## Arabidopsis thaliana Probable mitochondrial-processing peptidase subunit beta, mitochondrial (MPPbeta)

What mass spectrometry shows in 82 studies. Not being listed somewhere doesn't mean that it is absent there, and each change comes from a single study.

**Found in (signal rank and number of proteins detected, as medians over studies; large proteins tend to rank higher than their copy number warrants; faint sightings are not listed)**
* cell suspension culture  rank 54 of 4800 (1 study)
* cultured cells  rank 81 of 3500 (3 studies, 76 to 98)
* mature pollen  rank 170 of 3700 (1 study)
* root  rank 260 of 4800 (7 studies, 40 to 320)
* seedling  rank 280 of 3800 (21 studies, middle half 160 to 390)
* leaf epidermis (Arabidopsis thaliana with Fusarium graminearum)  rank 310 of 3600 (1 study)
* leaf epidermis  rank 320 of 3700 (1 study)
* leaf  rank 270 of 2300 (16 studies, middle half 210 to 320)
* whole plant  rank 420 of 4600 (5 studies, 250 to 740)
* embryo  rank 320 of 1900 (1 study)
* dry seed  rank 400 of 2800 (1 study)
* shoot  rank 600 of 4400 (5 studies, 120 to 1000)
* seedling (Arabidopsis thaliana with Actinacidiphila cocklensis)  rank 460 of 2400 (1 study)
* seedling (Arabidopsis thaliana with Actinacidiphila bryophytorum)  rank 470 of 2400 (1 study)
* leaf trichomes  rank 300 of 940 (1 study)
* seed  rank 430 of 1400 (3 studies, 400 to 650)
* rosette  rank 710 of 2500 (5 studies, 590 to 1400)

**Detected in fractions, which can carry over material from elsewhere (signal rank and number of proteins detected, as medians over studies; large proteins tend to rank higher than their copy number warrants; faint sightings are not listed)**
* root, plasma membrane  rank 11 of 4800 (1 study)
* pollen, mitochondria  rank 7 of 880 (1 study)
* leaf, membranes  rank 99 of 2600 (1 study)
* chloroplasts  rank 150 of 3700 (1 study)
* inflorescence, nuclei-enriched extract  rank 180 of 3200 (1 study)
* seed, polysomes  rank 260 of 5300 (1 study)
* hypocotyl, membranes  rank 120 of 910 (1 study)
* leaf, soluble fraction  rank 210 of 2000 (2 studies, 190 to 230)
* cultured cells, clathrin-coated vesicles  rank 320 of 3400 (1 study)
* leaf, thylakoid membranes  rank 220 of 1100 (3 studies, 120 to 260)
* shoot, thylakoids  rank 540 of 2600 (1 study)
* leaf, cell wall  rank 520 of 2300 (1 study)
* cell suspension culture, soluble fraction  rank 1300 of 6000 (1 study)
* seed, monosomes  rank 1600 of 6300 (1 study)

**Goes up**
* G. diazotrophicus PAL5 volatiles (21 days) vs no volatiles — roots of Arabidopsis thaliana seedlings — 3.2x (n=3)
* 48 h vs 26 h after imbibition — seeds of Arabidopsis thaliana Col-0 — 2.3x (n=3)
* lincomycin vs untreated, in gun1-102 mutant — 6-day-old Arabidopsis thaliana gun1-102 mutant seedlings — 1.6x (n=3)

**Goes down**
* 72 h white light vs 0 h (etiolated) — whole seedlings of Arabidopsis thaliana Col-0 grown 3 days in the dark — 1.5x (n=3)
* 96 h white light vs 0 h (etiolated) — whole seedlings of Arabidopsis thaliana Col-0 grown 3 days in the dark — 1.6x (n=3)

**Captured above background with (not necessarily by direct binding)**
* IMTACT affinity-purified vs crude mitochondrial fraction, flower buds — mitochondria from flower buds of Arabidopsis thaliana expressing the IMTACT construct — 1.9x (n=4)
* GFP-AGO1 pull-down vs Col-0 (no GFP) control pull-down, both after 1 h at 37°C — anti-GFP pull-downs from Arabidopsis thaliana seedlings — 9.9x (n=4)
* SWP73B-YFP pull-down vs YFP-only control — anti-GFP pull-downs from three-week-old Arabidopsis thaliana plants — 2.4x (n=6)
* SWP73A-YFP pull-down vs YFP-only control — anti-GFP pull-downs from three-week-old Arabidopsis thaliana plants — 2.4x (n=6)
* SWI3D-YFP pull-down vs YFP-only control — anti-GFP pull-downs from three-week-old Arabidopsis thaliana plants — 3x (n=3)
* Turbo-FMT pull-down vs Turbo-YFP pull-down — streptavidin pull-downs of biotinylated proteins from Arabidopsis thaliana seedlings — 8x (n=2)